Thrombospondin type-1 domain-containing protein 7A (Thsd7a), Mus musculus

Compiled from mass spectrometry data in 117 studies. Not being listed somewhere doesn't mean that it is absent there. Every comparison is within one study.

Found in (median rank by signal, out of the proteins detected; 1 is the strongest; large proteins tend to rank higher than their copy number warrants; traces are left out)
* glomeruli: #190 of 9700 (1 study)
* kidney glomerulus: #400 of 8800 (1 study)
* glomerulus: #440 of 6100 (5 studies, 290 to 510)
* embryo head: #1000 of 7400 (1 study)
* cultured hippocampal neurons: #860 of 4400 (1 study)
* primary neurons: #1900 of 9200 (1 study)
* dentate gyrus: #1200 of 3800 (2 studies, 1200 to 1300)
* corpus callosum: #1500 of 4500 (1 study)
* thalamus: #2200 of 8800 (1 study)
* podocytes: #1900 of 3500 (1 study)
* cerebral cortex: #2700 of 6800 (7 studies, 1300 to 4300)
* prefrontal cortex: #2700 of 6200 (3 studies, 1700 to 3000)
* brainstem: #2400 of 5000 (2 studies, 2300 to 2500)
* brain: #2700 of 6000 (25 studies, middle half 2300 to 3300)
* GT1-7 cells: #2100 of 3700 (1 study)
* hippocampus: #2600 of 5300 (19 studies, middle half 2100 to 3400)
* hippocampal neurons: #3300 of 8000 (1 study)
* striatum: #2900 of 5700 (7 studies, 1100 to 4300)
* retina: #3000 of 5900 (6 studies, 820 to 4300)
* neural retina: #3100 of 6200 (2 studies, 3000 to 3300)
* nucleus accumbens: #3000 of 5400 (1 study)
* kidney tubules: #3300 of 6100 (2 studies, 3200 to 3500)
* circle of Willis: #2700 of 4000 (1 study)
* visceral adipose tissue: #4100 of 8700 (1 study)
* spinal cord: #3300 of 5300 (2 studies, 2200 to 4400)
* subcutaneous adipose tissue: #4200 of 8700 (1 study)
* hypothalamus: #3900 of 6700 (4 studies, 3000 to 4300)
* kidney: #3800 of 6300 (12 studies, middle half 2600 to 4600)
* cerebellum: #3900 of 6700 (4 studies, 2900 to 4300)
* frontal cortex: #3500 of 5400 (2 studies, 2800 to 4300)
* cortex: #4200 of 6700 (1 study)
* pancreatic cancer cells: #4700 of 7100 (1 study)
* embryonic fibroblasts: #4800 of 6900 (1 study)
* thoracic aorta: #5400 of 7900 (1 study)
* brown adipose tissue: #5500 of 7900 (1 study)
* liver: #6500 of 11000 (1 study)

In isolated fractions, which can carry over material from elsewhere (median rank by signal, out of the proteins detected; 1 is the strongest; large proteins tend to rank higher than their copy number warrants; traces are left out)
* brain, extracellular vesicles: #710 of 3700 (1 study)
* brain endothelial cells, culture medium: #560 of 2000 (1 study)
* SCLC cells, extracellular vesicles: #590 of 2300 (1 study)
* cerebral cortex, synaptoneurosomes: #1300 of 8600 (1 study)
* brain, membranes: #920 of 3900 (1 study)
* dermal microvascular endothelial cells, extracellular vesicles: #850 of 3300 (1 study)

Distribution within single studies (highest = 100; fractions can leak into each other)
* brain 100, kidney 63, liver 27
* dorsal spinal cord 100, dorsal root ganglion 20, sciatic nerve 19

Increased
* secreted proteins in concentrated culture supernatant of mouse 9091 pancreatic cancer cells; trametinib plus nintedanib (3 days) vs untreated: 28x (n=3)
* secreted proteins in concentrated culture supernatant of mouse 9091 pancreatic cancer cells; trametinib plus nintedanib (7 days) vs untreated: 130x (n=3)
* heart tissue of mice; heterozygous Chchd10 mutant knock-in vs wild type: 1.6x (n=4)
* isolated glomeruli of mice; anti-THSD7A IgG vs control IgG, in wild-type mice: 1.8x (n=7)

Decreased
* isolated glomeruli of mice; podocyte-specific Thsd7a knockout vs wild type: 78x (n=6)
* isolated glomeruli of mice; podocyte-specific Thsd7a knockout vs wild type, both injected with control IgG: 50x (n=8)

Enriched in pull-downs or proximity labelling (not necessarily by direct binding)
* cerebellum homogenates of 5-week-old mice; photosensitizer compound 2 vs control compound: 7.1x (n=3)
* biotin-labeled proteins enriched from mouse cerebellum after in vivo photo-proximity labeling with GRID2 nanobody Nb381-DBF and labeling reagent 1; light irradiation (100 mA) vs no light: quantified only in light 100 mA (n=2)
* biotin-labeled proteins enriched from mouse cerebellum after in vivo photo-proximity labeling with GRID2 nanobody Nb381-DBF and labeling reagent 1; light irradiation (50 mA) vs no light: 4.7x (n=2)
* biotin-labeled proteins enriched from mouse cerebellum after in vivo photo-proximity labeling with GRID2 nanobody Nb381-DBF and labeling reagent 2; light irradiation (100 mA) vs no light: quantified only in light 100 mA (n=2)
* biotin-labeled proteins enriched from mouse cerebellum after in vivo photo-proximity labeling with GRID2 nanobody Nb381-DBF and labeling reagent 2; light irradiation (50 mA) vs 0 mA: quantified only in light 50 mA (n=2); this study has 3 more such comparisons
* primary hippocampal neurons from wild-type neonatal mice cultured to DIV12, biotinylated by antibody-guided proximity labeling; anti-IgLON5 antibody-induced IgLON5 cluster proximity labeling vs control IgG labeling: 5.4x (n=4)

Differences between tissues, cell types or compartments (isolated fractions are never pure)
* Mus musculus; brain capillary fraction vs whole brain lysate: 1.8x lower (n=4)
* Mus musculus; dorsal spinal cord vs dorsal root ganglia: 4.8x higher (n=6)
* Mus musculus; kidney vs brain: 1.6x lower (n=2)
* Mus musculus nuclear extract; kidney vs liver, ZT4: quantified only in Kidney ZT4 (n=3)
* Mus musculus nuclear extract; kidney vs liver, ZT7: quantified only in Kidney ZT7 (n=3)
* Mus musculus; liver vs brain: 3.8x lower (n=2)

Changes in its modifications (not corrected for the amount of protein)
* T1568 O-GalNAc glycosylation (Q69ZU6): submandibular gland of six-month-old male mice; Galnt3 knockout vs wild type: 1.4x lower (n=2)